**aacs – Acetoacetyl-coenzyme A synthetase in Pseudomonas putida**

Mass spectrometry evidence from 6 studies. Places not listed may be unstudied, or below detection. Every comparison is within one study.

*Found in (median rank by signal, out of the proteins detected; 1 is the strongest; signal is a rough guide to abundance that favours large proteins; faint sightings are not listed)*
  cultured cells; #940 of 2100 (5 studies, 880 to 1400)

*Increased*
  CRISPRi PP_0751+PP_4191 vs control strain — Pseudomonas putida KT2440 CRISPRi strains engineered for isoprenol production — 2.2-fold (n=3)
  CRISPRi PP_0812+PP_0813+PP_4189 vs control strain — Pseudomonas putida KT2440 CRISPRi strains engineered for isoprenol production — 2-fold (n=3)
  CRISPRi PP_0812+PP_0815+PP_4189 vs control strain — Pseudomonas putida KT2440 CRISPRi strains engineered for isoprenol production — 2.2-fold (n=3)
  CRISPRi PP_0813+PP_0814+PP_0815 vs control strain — Pseudomonas putida KT2440 CRISPRi strains engineered for isoprenol production — 3.9-fold (n=3)

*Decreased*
  50 uM PQQ vs DMSO, start-phase culture — Pseudomonas putida KT2440 cells — 1.6-fold (n=4)